rps3a, Small ribosomal subunit protein eS1 in Salmo salar

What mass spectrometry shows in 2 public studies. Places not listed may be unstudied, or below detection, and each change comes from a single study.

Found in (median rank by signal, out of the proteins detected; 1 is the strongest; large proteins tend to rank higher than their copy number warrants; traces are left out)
pituitary gland	no. 270 of 9400 (1 study)
skin mucus	no. 160 of 860 (1 study)
telencephalon	no. 840 of 9700 (1 study)
optic tectum	no. 1500 of 9400 (1 study)
medulla oblongata	no. 1900 of 9100 (1 study)
cerebellum	no. 2100 of 9300 (1 study)